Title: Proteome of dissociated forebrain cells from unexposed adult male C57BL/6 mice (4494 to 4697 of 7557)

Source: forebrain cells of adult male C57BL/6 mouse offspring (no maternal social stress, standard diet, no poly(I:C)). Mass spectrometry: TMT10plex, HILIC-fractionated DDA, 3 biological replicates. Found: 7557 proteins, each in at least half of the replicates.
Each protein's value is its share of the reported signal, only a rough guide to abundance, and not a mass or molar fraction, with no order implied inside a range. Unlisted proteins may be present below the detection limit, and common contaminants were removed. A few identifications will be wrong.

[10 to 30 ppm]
  Ablim2, Actin-binding LIM protein 2
  Ace, Angiotensin-converting enzyme
  Acsl4, Long-chain-fatty-acid--CoA ligase 4
  Alg1, Chitobiosyldiphosphodolichol beta-mannosyltransferase
  Anapc7, Anaphase-promoting complex subunit 7
  Apbb2, Amyloid beta precursor protein binding family B member 2
  Arhgef10l, Rho guanine nucleotide exchange factor 10-like protein
  Arid2, AT-rich interactive domain-containing protein 2
  Atat1, Alpha-tubulin N-acetyltransferase 1
  Atg5, Autophagy protein 5
  Atp9b, Probable phospholipid-transporting ATPase IIB
  Babam2, BRISC and BRCA1-A complex member 2
  Baiap2l1, BAR/IMD domain-containing adapter protein 2-like 1
  Bbs4, BBSome complex member BBS4
  Bche, Cholinesterase
  Bgn, Biglycan
  Bmp2k, BMP-2-inducible protein kinase
  Brcc3, Lys-63-specific deubiquitinase BRCC36
  C3, Complement C3
  Casp3, Caspase-3
  Cep43, Centrosomal protein 43
  Chmp7, Charged multivesicular body protein 7
  Chn2, Chimaerin
  Cnnm2, Metal transporter CNNM2
  Cnot2, CCR4-NOT transcription complex subunit 2
  Col3a1, Collagen alpha-1(III) chain
  Coq3, Ubiquinone biosynthesis O-methyltransferase, mitochondrial
  Coq8b, Atypical kinase COQ8B, mitochondrial
  Cpt1c, Palmitoyl thioesterase CPT1C
  Ctnnal1, Alpha-catulin
  Ctnnd2, Catenin delta-2
  Cxcl14, C-X-C motif chemokine 14
  Dcdc2, Doublecortin domain-containing protein 2
  Ddx41, Probable ATP-dependent RNA helicase DDX41
  Ddx47, Probable ATP-dependent RNA helicase DDX47
  Dennd11, DENN domain-containing protein 11
  Dgkz, Diacylglycerol kinase zeta
  Dhcr7, 7-dehydrocholesterol reductase
  Dhx8, ATP-dependent RNA helicase DHX8
  Diras1, GTP-binding protein Di-Ras1
  Dnah10, Dynein, axonemal, heavy chain 10
  Dnai4, Dynein axonemal intermediate chain 4
  Dnttip2, Deoxynucleotidyltransferase terminal-interacting protein 2
  Dpy30, Protein dpy-30 homolog
  Dr1, Protein Dr1
  Ears2, Nondiscriminating glutamyl-tRNA synthetase EARS2, mitochondrial
  Ehbp1l1, EH domain-binding protein 1-like protein 1
  Elp6, Elongator complex protein 6
  Emc10, ER membrane protein complex subunit 10
  Epb41l5, Band 4.1-like protein 5
  Ethe1, Persulfide dioxygenase ETHE1, mitochondrial
  Exosc3, Exosome complex component RRP40
  Fam76b, Protein FAM76B
  Fbxo3, F-box only protein 3
  Fbxo38, F-box only protein 38
  Fdx1, Adrenodoxin, mitochondrial
  Fgf1, Fibroblast growth factor 1
  Fhit, Bis(5'-adenosyl)-triphosphatase
  Fkbp1a, Peptidyl-prolyl cis-trans isomerase FKBP1A
  Fndc3a, Fibronectin type-III domain-containing protein 3A
  Ftsj3, pre-rRNA 2'-O-ribose RNA methyltransferase FTSJ3
  Gdap1l1, Ganglioside-induced differentiation-associated protein 1-like 1
  Gm12695, Uncharacterized protein C1orf87 homolog
  Gnl2, Nucleolar GTP-binding protein 2
  Gorasp1, Golgi reassembly-stacking protein 1
  Grsf1, G-rich sequence factor 1
  Gsk3a, Glycogen synthase kinase-3 alpha
  Hck, Tyrosine-protein kinase HCK
  Hdac11, Histone deacetylase 11
  Hddc2, 5'-deoxynucleotidase HDDC2
  Hdhd3, Haloacid dehalogenase-like hydrolase domain-containing protein 3
  Heatr5a, HEAT repeat-containing protein 5A
  Herc1, HECT-type E3 ubiquitin transferase
  Homer3, Homer protein homolog 3
  Hs1bp3, HCLS1-binding protein 3
  Iba57, Iron-sulfur cluster assembly factor IBA57, mitochondrial
  Icam2, Intercellular adhesion molecule 2
  Irf2bp2, Interferon regulatory factor 2-binding protein 2
  Josd2, Josephin-2
  Katna1, Katanin p60 ATPase-containing subunit A1
  Katnb1, Katanin p80 WD40 repeat-containing subunit B1
  Kcnj16, Inward rectifier potassium channel 16
  Kcnma1, Calcium-activated potassium channel subunit alpha-1
  Lin7a, Protein lin-7 homolog A
  Lpcat1, Lysophosphatidylcholine acyltransferase 1
  Lrrc45, Leucine-rich repeat-containing protein 45
  Ltf, Lactotransferrin
  Lyplal1, Lysophospholipase-like protein 1
  Maged1, Melanoma-associated antigen D1
  Man2b2, Epididymis-specific alpha-mannosidase
  Mapkapk2, MAP kinase-activated protein kinase 2
  Mcat, Malonyl-CoA-acyl carrier protein transacylase, mitochondrial
  Mcfd2, Multiple coagulation factor deficiency protein 2 homolog
  Mdp1, Magnesium-dependent phosphatase 1
  Med1, Mediator of RNA polymerase II transcription subunit 1
  Metap1, Methionine aminopeptidase 1
  Mfsd2a, Sodium-dependent lysophosphatidylcholine symporter 1
  Mphosph8, M-phase phosphoprotein 8
  Mrpl16, Large ribosomal subunit protein uL16m
  Mrpl49, Large ribosomal subunit protein mL49
  Mrps34, Small ribosomal subunit protein mS34
  Mrps7, Small ribosomal subunit protein uS7m
  Mtco1, Cytochrome c oxidase subunit 1
  Mthfs, 5-formyltetrahydrofolate cyclo-ligase
  Mttp, Microsomal triglyceride transfer protein large subunit
  Myl4, Myosin light chain 4
  Nagk, N-acetyl-D-glucosamine kinase
  Nars2, Asparaginyl-tRNA synthetase
  Nav1, Neuron navigator 1
  Nelfcd, Negative elongation factor D
  Nfic, Nuclear factor 1 C-type
  Nhsl2, NHS-like protein 2
  Nrm, Nurim
  Ntm, Neurotrimin
  Nudt16l1, Tudor-interacting repair regulator protein
  P33monox, Putative monooxygenase p33MONOX
  Pafah1b2, Platelet-activating factor acetylhydrolase IB subunit alpha2
  Parg, Poly(ADP-ribose) glycohydrolase
  Pcbd1, Pterin-4-alpha-carbinolamine dehydratase
  Pde6d, Retinal rod rhodopsin-sensitive cGMP 3',5'-cyclic phosphodiesterase subunit delta
  Phactr2, Phosphatase and actin regulator
  Phax, Phosphorylated adapter RNA export protein
  Piezo1, Piezo-type mechanosensitive ion channel component 1
  Pik3cb, Phosphatidylinositol 4,5-bisphosphate 3-kinase catalytic subunit beta isoform
  Pkd2, Polycystin-2
  Plekha5, Pleckstrin homology domain containing, family A member 5
  Pou3f3/Pou3f4, POU domain, class 3, transcription factor 3
  Ppil1, Peptidyl-prolyl cis-trans isomerase-like 1
  Prcc, Papillary Renal Cell carcinoma (Translocation-associated)
  Prkab2, 5'-AMP-activated protein kinase subunit beta-2
  Prkag2, 5'-AMP-activated protein kinase subunit gamma-2
  Prkch, Protein kinase C eta type
  Prkd2, Serine/threonine-protein kinase D2
  Prorsd1, Prolyl-tRNA synthetase associated domain-containing protein 1
  Psmb9, Proteasome subunit beta type-9
  Ptprn, Receptor-type tyrosine-protein phosphatase-like N
  QNG1, Queuosine 5'-phosphate N-glycosylase/hydrolase
  Qrsl1, Glutamyl-tRNA(Gln) amidotransferase subunit A, mitochondrial
  Rab27a, Ras-related protein Rab-27A
  Rab27b, Ras-related protein Rab-27B
  Rab4a, Ras-related protein Rab-4A
  Rab4b, Ras-related protein Rab-4B
  Rabl2, Rab-like protein 2A
  Rasa2, Ras GTPase-activating protein 2
  Rasgrp2, RAS guanyl-releasing protein 2
  Rbm42, RNA-binding protein 42
  Rfc4, Replication factor C subunit 4
  Rgs10, Regulator of G-protein signaling 10
  Rpa2, Replication protein A 32 kDa subunit
  Rps6ka2, Ribosomal protein S6 kinase alpha-2
  Rrp12, RRP12-like protein
  Rxra/Rxrg, Retinoic acid receptor RXR-alpha
  Samd4b, Protein Smaug homolog 2
  Sap30bp, SAP30-binding protein
  Saxo4, Stabilizer of axonemal microtubules 4
  Sbf2, Myotubularin-related protein 13
  Scn4b, Sodium channel regulatory subunit beta-4
  Sco2, Protein SCO2 homolog, mitochondrial
  Sec11c, Signal peptidase complex catalytic subunit SEC11C
  Senp3, Sentrin-specific protease 3
  Sgsh, Heparan N-sulfatase
  Shprh, E3 ubiquitin-protein ligase SHPRH
  Slc25a42, Mitochondrial coenzyme A transporter SLC25A42
  Slc4a1ap, Solute carrier family 4 (anion exchanger), member 1, adaptor protein
  Smad5/Smad1, Mothers against decapentaplegic homolog 5
  Smarcal1, SWI/SNF-related matrix-associated actin-dependent regulator of chromatin subfamily A-like protein 1
  Smarcd2, SWI/SNF-related matrix-associated actin-dependent regulator of chromatin subfamily D member 2
  Smarcd3, SWI/SNF-related matrix-associated actin-dependent regulator of chromatin subfamily D member 3
  Smg6, Telomerase-binding protein EST1A
  Snf8, Vacuolar-sorting protein SNF8
  Srp19, Signal recognition particle 19 kDa protein
  Sst, Somatostatin
  Sugct, Succinyl-CoA:glutarate CoA-transferase
  Szrd1, SUZ RNA-binding domain-containing
  Tab1, TGF-beta-activated kinase 1 and MAP3K7-binding protein 1
  Taf3, Transcription initiation factor TFIID subunit 3
  Tars2, Threonine--tRNA ligase, mitochondrial
  Tcaf2, TRPM8 channel-associated factor 2
  Tcp11l2, T-complex protein 11-like protein 2
  Thoc7, THO complex subunit 7 homolog
  Timm8b, Mitochondrial import inner membrane translocase subunit Tim8 B
  Tmem11, Transmembrane protein 11, mitochondrial
  Tmem259, Membralin
  Tmem9b, Transmembrane protein 9B
  Tnfaip8, Tumor necrosis factor alpha-induced protein 8
  Tomm20, Mitochondrial import receptor subunit TOM20 homolog
  Tradd, Tumor necrosis factor receptor type 1-associated DEATH domain protein
  Trappc6b, Trafficking protein particle complex subunit 6B
  Trim9, E3 ubiquitin-protein ligase TRIM9
  Trmt112, Multifunctional methyltransferase subunit TRM112-like protein
  Tsc1, Hamartin
  Tulp3, Tubby-related protein 3
  Txndc17, Thioredoxin domain-containing protein 17
  Ubl3, Ubiquitin-like protein 3
  Upp1, Uridine phosphorylase 1
  Virma, Protein virilizer homolog
  Vrk3, Serine/threonine-protein kinase VRK3
  Wbp4, WW domain-binding protein 4
  Wdr81, WD repeat-containing protein 81
  Wipi1, WD repeat domain phosphoinositide-interacting protein 1
  Ybx3, Y-box-binding protein 3
  Zfp185, Zinc finger protein 185
  Zhx3, Zinc fingers and homeoboxes protein 3
  Zmiz1, Zinc finger MIZ domain-containing protein 1